Mus musculus Set – Protein SET [Q9EQU5] (entries 1 to 269 of 538)

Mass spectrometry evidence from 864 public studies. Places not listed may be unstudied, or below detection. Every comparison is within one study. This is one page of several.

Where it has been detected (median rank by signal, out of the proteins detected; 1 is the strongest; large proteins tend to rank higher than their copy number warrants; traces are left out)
• lung tumor-derived cells  rank 9 of 1800 (1 study)
• Hoxb8 progenitor cells  rank 19 of 4800 (1 study)
• CGR8 cells  rank 32 of 6000 (1 study)
• Pfa1 cells  rank 28 of 4100 (1 study)
• gastruloids  rank 33 of 5000 (1 study)
• BV-2 cells  rank 50 of 6000 (5 studies, 21 to 170)
• C2C12 myoblasts  rank 27 of 1700 (1 study)
• splenic marginal zone B cells  rank 53 of 4900 (1 study)
• marginal zone B cells  rank 54 of 4900 (1 study)
• pluripotent stem cells  rank 70 of 7000 (1 study)
• Hoxb8-FL cells  rank 44 of 2600 (1 study)
• lung adenocarcinoma cells  rank 66 of 5500 (1 study)
• dentate gyrus granule cell layer  rank 58 of 3700 (1 study)
• AML cells  rank 72 of 5600 (1 study)
• BMA3.1A7 cells  rank 77 of 5500 (1 study)
• naive CD8+ T cells  rank 74 of 4700 (2 studies, 35 to 110)
• cortical GFP-negative cells  rank 72 of 3900 (2 studies, 58 to 85)
• neocortex  rank 83 of 5100 (1 study)
• pancreatic cancer cells  rank 100 of 7100 (1 study)
• neuroblastoma tumor  rank 110 of 8200 (2 studies, 61 to 160)
• activated T cells  rank 58 of 2300 (1 study)
• activated splenocytes  rank 88 of 5000 (1 study)
• embryonic stem cells  rank 88 of 4900 (26 studies, middle half 56 to 200)
• CD4+ T cells  rank 100 of 6100 (9 studies, middle half 82 to 200)
• renal proximal tubule cells  rank 60 of 2000 (1 study)
• head  rank 100 of 5800 (1 study)
• pre-B cells  rank 73 of 3000 (2 studies, 60 to 86)
• orthotopic ovarian tumor  rank 43 of 930 (1 study)
• small cell lung cancer cells  rank 110 of 5700 (1 study)
• somites  rank 130 of 7500 (1 study)
• fetal liver HSPCs  rank 99 of 3800 (1 study)
• thymus  rank 140 of 7800 (3 studies, 98 to 240)
• blood basophils  rank 100 of 3700 (1 study)
• Ba/F3 cells  rank 120 of 4900 (3 studies, 76 to 150)
• spleen T cells  rank 97 of 3300 (1 study)
• anterior presomitic mesoderm  rank 150 of 7500 (1 study)
• hippocampal CA pyramidal cell layer  rank 100 of 3800 (1 study)
• RAW264.7 cells (Mus musculus with Streptococcus suis)  rank 93 of 2800 (1 study)
• KPK cells  rank 110 of 3700 (1 study)
• Hoxb8-derived neutrophils  rank 110 of 3900 (1 study)
• posterior presomitic mesoderm  rank 150 of 7400 (1 study)
• RAW264.7 cells  rank 110 of 3800 (6 studies, 54 to 250)
• pancreatic cancer organoids  rank 130 of 5100 (1 study)
• blastocyst  rank 120 of 4200 (5 studies, 62 to 240)
• LM3 cells  rank 140 of 5800 (1 study)
• granulosa cells  rank 110 of 3200 (1 study)
• iKras PDAC cells  rank 140 of 5100 (1 study)
• neural progenitor cells  rank 94 of 2400 (3 studies, 56 to 250)
• AML12 cells  rank 120 of 4100 (3 studies, 99 to 330)
• retinal progenitor cells  rank 130 of 4700 (1 study)
• peritoneal exudate cells  rank 140 of 4700 (1 study)
• spinal cord macrophages  rank 180 of 8400 (1 study)
• IMG microglial cells  rank 180 of 7700 (2 studies)
• RIL-175 cells  rank 88 of 1900 (1 study)
• CD8+ T cells  rank 170 of 6500 (15 studies, middle half 110 to 300)
• hematopoietic progenitor cells  rank 170 of 6600 (1 study)
• microglia  rank 160 of 5600 (10 studies, middle half 130 to 350)
• CLU177 cells  rank 140 of 4100 (1 study)
• cancer-associated fibroblasts  rank 160 of 5500 (1 study)
• small intestine  rank 170 of 6000 (2 studies, 67 to 270)
• tail tendon  rank 110 of 2300 (1 study)
• Hepa 1-6 cells  rank 170 of 6100 (2 studies, 130 to 220)
• immortalized bone marrow-derived macrophages  rank 150 of 4400 (5 studies, 61 to 290)
• Renca cells  rank 69 of 920 (1 study)
• leukemia stem cells  rank 180 of 6100 (2 studies, 140 to 210)
• forearm bone  rank 180 of 6400 (1 study)
• rod photoreceptors  rank 75 of 1100 (1 study)
• bone marrow inflammatory monocytes  rank 190 of 6700 (1 study)
• midbrain  rank 170 of 5100 (1 study)
• blood progenitor cells  rank 210 of 8300 (1 study)
• ovary  rank 200 of 6900 (2 studies, 90 to 300)
• T cells  rank 170 of 5100 (4 studies, 98 to 290)
• cortical cultures  rank 130 of 2700 (2 studies, 62 to 190)
• T-cell blasts  rank 160 of 4100 (1 study)
• splenic CD4+ T cells  rank 110 of 1700 (1 study)
• embryonic cerebral cortex  rank 200 of 6200 (2 studies, 180 to 230)
• large intestine  rank 220 of 7300 (1 study)
• induced regulatory T cells  rank 160 of 3800 (1 study)
• muscle stem cells  rank 200 of 5900 (2 studies, 56 to 350)
• cortical cultures (Mus musculus with Human alphaherpesvirus 1)  rank 170 of 4100 (1 study)
• skin fibroblasts  rank 200 of 5400 (1 study)
• pelvis  rank 220 of 6100 (1 study)
• natural killer cells  rank 190 of 4600 (2 studies, 150 to 230)
• embryonic fibroblasts  rank 210 of 4800 (26 studies, middle half 170 to 420)
• activated B cells  rank 270 of 7800 (2 studies, 120 to 410)
• lineage-negative bone marrow cells  rank 190 of 4000 (1 study)
• kidney medullary cells  rank 200 of 4200 (1 study)
• J774A.1 cells  rank 240 of 5900 (1 study)
• splenic red pulp macrophages  rank 250 of 6400 (1 study)
• mammary tumor cells  rank 170 of 2800 (2 studies, 140 to 190)
• cytotoxic T cells  rank 260 of 6600 (5 studies, 200 to 310)
• cultured microglia  rank 270 of 7000 (1 study)
• cardiac outflow tract  rank 260 of 6200 (1 study)
• spleen  rank 260 of 6100 (13 studies, middle half 220 to 280)
• peritoneal macrophages  rank 280 of 6800 (1 study)
• forebrain excitatory neurons  rank 230 of 4700 (1 study)
• Neuro-2a cells  rank 250 of 5200 (4 studies, 180 to 300)
• bone marrow pro/pre-B cells  rank 220 of 4200 (1 study)
• neural stem cells  rank 220 of 3600 (4 studies, 12 to 680)
• intestinal organoids  rank 250 of 4600 (3 studies, 120 to 290)
• mast cells  rank 300 of 6600 (1 study)
• neural retina  rank 300 of 6200 (2 studies, 220 to 370)
• morula  rank 180 of 2400 (4 studies, 87 to 370)
• preCFU-E bone marrow progenitors  rank 250 of 4400 (1 study)
• GT1-7 cells  rank 230 of 3700 (1 study)
• γδT17 cells  rank 300 of 6100 (1 study)
• peritoneal mast cells  rank 270 of 4700 (1 study)
• hematopoietic stem cells  rank 150 of 1500 (3 studies, 140 to 220)
• cochlea  rank 150 of 1500 (1 study)
• tenocytes  rank 320 of 6200 (1 study)
• spleen B cells  rank 310 of 5900 (2 studies, 170 to 450)
• pancreatic epithelial cells  rank 300 of 5400 (1 study)
• calvaria  rank 280 of 4600 (1 study)
• MPC3 cells  rank 210 of 2500 (1 study)
• CT26 cells  rank 190 of 2100 (1 study)
• MutuDC cells  rank 330 of 6400 (1 study)
• B cells  rank 320 of 6000 (3 studies, 190 to 400)
• forepaw  rank 250 of 3500 (1 study)
• Pfa1 embryonic fibroblasts  rank 190 of 1900 (1 study)
• adipose tissue  rank 360 of 6500 (1 study)
• inhibitory forebrain neurons  rank 280 of 3800 (1 study)
• bone marrow stromal cells  rank 130 of 800 (1 study)
• bone marrow neutrophils  rank 280 of 3700 (4 studies, 260 to 570)
• paw skin  rank 390 of 6900 (2 studies, 340 to 440)
• intestine  rank 370 of 6000 (4 studies, 230 to 730)
• Th2 cells  rank 410 of 7200 (2 studies, 250 to 570)
• preMegE bone marrow progenitors  rank 320 of 4200 (1 study)
• NIH-3T3 cells  rank 320 of 4100 (10 studies, middle half 170 to 400)
• PMJ2-R cells  rank 97 of 370 (1 study)
• fibroblasts  rank 410 of 6400 (2 studies, 190 to 640)
• embryo head  rank 450 of 7400 (1 study)
• Paneth cells  rank 350 of 4600 (1 study)
• lens  rank 290 of 3100 (2 studies, 220 to 360)
• brain interstitial fluid  rank 120 of 510 (1 study)
• bone marrow  rank 270 of 2600 (5 studies, 190 to 430)
• colon crypt stem cells  rank 220 of 1600 (1 study)
• back skin  rank 330 of 3600 (1 study)
• Th17 cells  rank 380 of 4600 (2 studies, 130 to 630)
• MEF cells  rank 410 of 5100 (1 study)
• E0771 cells  rank 440 of 6000 (1 study)
• B16-F10 cells  rank 500 of 7400 (1 study)
• C2C12 cells  rank 460 of 6100 (2 studies, 360 to 550)
• LLC cells  rank 430 of 5500 (1 study)
• immortalized macrophages  rank 340 of 3400 (2 studies, 180 to 500)
• primary myoblasts  rank 420 of 5000 (2 studies, 210 to 620)
• macrophages  rank 440 of 5500 (2 studies, 280 to 600)
• glomerular endothelial cells  rank 380 of 4000 (1 study)
• femur  rank 370 of 3700 (2 studies, 180 to 560)
• monocytic MDSCs  rank 260 of 1900 (1 study)
• cortical neurons (Mus musculus with West Nile virus)  rank 430 of 4800 (1 study)
• NCU10K cells  rank 370 of 3600 (1 study)
• cortical projection neurons  rank 230 of 1400 (1 study)
• cortico-hippocampal neurons  rank 380 of 3800 (1 study)
• lung fibroblasts  rank 520 of 7100 (1 study)
• N9 microglia  rank 500 of 6300 (1 study)
• podocytes  rank 460 of 5500 (2 studies, 300 to 620)
• bEnd.3 cells  rank 460 of 5300 (2 studies, 180 to 750)
• gonadal adipose tissue  rank 510 of 6400 (1 study)
• jejunum  rank 430 of 4500 (4 studies, 400 to 480)
• lung neutrophils  rank 400 of 4000 (2 studies, 270 to 530)
• stomach  rank 560 of 7700 (3 studies, 390 to 1100)
• Paneth cells (Mus musculus with Salmonella enterica)  rank 440 of 4600 (1 study)
• cone photoreceptors  rank 220 of 1100 (1 study)
• lymph node T cells  rank 540 of 7000 (1 study)
• Y1 cells  rank 380 of 3400 (1 study)
• MH22a cells  rank 520 of 6300 (1 study)
• MIN6 cells  rank 500 of 5600 (2 studies, 380 to 620)
• calvarial osteoblasts  rank 460 of 4800 (1 study)
• mIMCD-3 cells  rank 480 of 5100 (2 studies, 390 to 560)
• kidney (Mus musculus with Mouse kidney parvovirus)  rank 310 of 2100 (1 study)
• primary hepatocytes  rank 480 of 4900 (2 studies, 270 to 680)
• naive CD4+ T cells  rank 380 of 3100 (3 studies, 170 to 1400)
• bone marrow monocytes  rank 440 of 4100 (1 study)
• KP-1 cells  rank 420 of 3600 (1 study)
• primary neurons  rank 490 of 5000 (2 studies, 390 to 590)
• trachea  rank 250 of 1300 (1 study)
• cortical thymic epithelial cells  rank 380 of 2900 (1 study)
• spermatogonia  rank 550 of 5900 (2 studies, 310 to 790)
• blood myeloid cells  rank 560 of 6000 (1 study)
• mesangial cells  rank 430 of 3500 (1 study)
• preosteoclasts  rank 550 of 5600 (1 study)
• ML-1 cells  rank 620 of 7000 (1 study)
• colon absorptive progenitor cells  rank 300 of 1600 (1 study)
• reprogrammed hepatocytes  rank 460 of 3800 (1 study)
• small intestine epithelium  rank 500 of 4200 (2 studies, 260 to 730)
• abscess interface (Mus musculus with Staphylococcus aureus)  rank 360 of 2200 (1 study)
• cortical neurons  rank 540 of 4900 (9 studies, middle half 430 to 740)
• muscle satellite cells  rank 400 of 2700 (1 study)
• testis  rank 580 of 5500 (8 studies, middle half 380 to 700)
• colon tuft cells  rank 220 of 830 (1 study)
• spinal cord stem cell cultures  rank 550 of 4900 (1 study)
• lung tumor  rank 560 of 5000 (2 studies, 410 to 720)
• pancreas  rank 670 of 7000 (3 studies, 640 to 1100)
• cecal submucosal edema  rank 370 of 2100 (1 study)
• C2C12 myotubes  rank 500 of 3700 (4 studies, 110 to 1300)
• ileum  rank 330 of 1600 (3 studies, 120 to 610)
• retina  rank 460 of 3100 (15 studies, middle half 270 to 750)
• distal colon  rank 650 of 6000 (1 study)
• dorsal root ganglion  rank 750 of 7900 (3 studies, 580 to 1100)
• skin  rank 430 of 2600 (4 studies, 400 to 550)
• glomerulus  rank 570 of 4200 (5 studies, 440 to 980)
• sublingual gland  rank 550 of 3900 (1 study)
• round spermatids  rank 690 of 6100 (2 studies, 500 to 880)
• prostate  rank 490 of 3100 (2 studies, 470 to 520)
• EpH4 cells  rank 380 of 1800 (1 study)
• saliva  rank 470 of 2700 (1 study)
• bone marrow-derived macrophages (Mus musculus with Mycobacterium avium)  rank 420 of 2100 (1 study)
• intestinal juice  rank 170 of 360 (1 study)
• proximal colon  rank 700 of 5900 (1 study)
• forebrain  rank 630 of 4700 (2 studies, 260 to 1000)
• cerebellum  rank 550 of 3500 (10 studies, middle half 430 to 790)
• colon enterocytes  rank 360 of 1500 (1 study)
• cecum  rank 630 of 4200 (1 study)
• colon secretory progenitor cells  rank 330 of 1100 (1 study)
• liver-recruited macrophages  rank 680 of 4600 (1 study)
• spinal cord neural stem cells  rank 740 of 5400 (1 study)
• colon  rank 580 of 3300 (12 studies, middle half 430 to 680)
• ileum (Mus musculus with Schistosoma mansoni)  rank 330 of 1100 (1 study)
• glomeruli  rank 1000 of 9700 (1 study)
• subcutaneous white adipose tissue  rank 800 of 6100 (3 studies, 560 to 1500)
• colonic mucus  rank 400 of 1500 (1 study)
• seminal vesicle  rank 250 of 560 (1 study)
• thoracic aorta  rank 950 of 7900 (1 study)
• intestinal dendritic cells  rank 260 of 580 (1 study)
• gonadal white adipocytes  rank 940 of 7600 (1 study)
• Hoxb8-derived macrophages  rank 770 of 5100 (2 studies, 660 to 890)
• osteoclasts  rank 640 of 3400 (1 study)
• bone marrow-derived macrophages  rank 650 of 3600 (13 studies, middle half 460 to 980)
• lung  rank 780 of 5000 (21 studies, middle half 460 to 1000)
• oocytes and preimplantation embryos  rank 560 of 2600 (1 study)
• NSC-34 cells  rank 890 of 6300 (1 study)
• embryonic heart ventricle  rank 260 of 500 (1 study)
• hepatocellular carcinoma tumor  rank 380 of 1100 (1 study)
• brainstem  rank 810 of 5000 (2 studies, 640 to 980)
• B16 cells  rank 870 of 5600 (1 study)
• pericytes  rank 830 of 5000 (1 study)
• tendon  rank 710 of 3600 (1 study)
• bone marrow-derived dendritic cells  rank 640 of 2900 (2 studies, 300 to 980)
• hypothalamus  rank 760 of 3900 (9 studies, middle half 390 to 1100)
• circle of Willis  rank 780 of 4000 (1 study)
• kidney abscess (Mus musculus with Staphylococcus aureus)  rank 560 of 2100 (1 study)
• diaphragm  rank 970 of 6100 (1 study)
• striatum  rank 840 of 4600 (10 studies, middle half 700 to 1100)
• 8-cell embryo  rank 540 of 1900 (4 studies, 270 to 810)
• colon epithelial cells  rank 880 of 4700 (5 studies, 120 to 1200)
• sciatic nerve  rank 1000 of 6400 (5 studies, 1000 to 2100)
• pancreatic islets  rank 970 of 5700 (6 studies, 240 to 1200)
• motor cortex  rank 580 of 2100 (1 study)
• lymph node fibroblastic reticular cells  rank 690 of 2800 (1 study)
• cerebrospinal fluid  rank 590 of 2000 (2 studies, 230 to 960)
• intestinal epithelial cells  rank 1100 of 7300 (1 study)
• hippocampal neurons  rank 1100 of 7300 (2 studies, 430 to 1900)
• epididymal white adipose tissue  rank 920 of 4600 (4 studies, 830 to 1600)
• cornea  rank 430 of 1000 (2 studies)
• brain  rank 940 of 4700 (42 studies, middle half 610 to 1400)
• 3T3-L1 adipocytes  rank 750 of 3000 (1 study)
• TtT/GF cells  rank 620 of 2000 (1 study)
• brain endothelial cells  rank 850 of 3700 (6 studies, 340 to 1100)
• synovial fluid  rank 630 of 2000 (1 study)
• cerebral cortex  rank 970 of 4500 (15 studies, middle half 600 to 1200)
• kidney  rank 1000 of 5100 (25 studies, middle half 730 to 1300)
• astrocytes  rank 1200 of 6800 (2 studies, 1100 to 1300)
• submandibular gland  rank 910 of 3900 (1 study)
• hepatoma cells  rank 1400 of 8600 (1 study)
• muscle-tendon junction  rank 860 of 3400 (1 study)
• cardiac endothelial cells  rank 700 of 2100 (1 study)
• aorta  rank 910 of 3600 (5 studies, 700 to 1400)
• blood plasma  rank 610 of 1600 (2 studies, 560 to 670)
• cortex  rank 880 of 3400 (4 studies, 370 to 1300)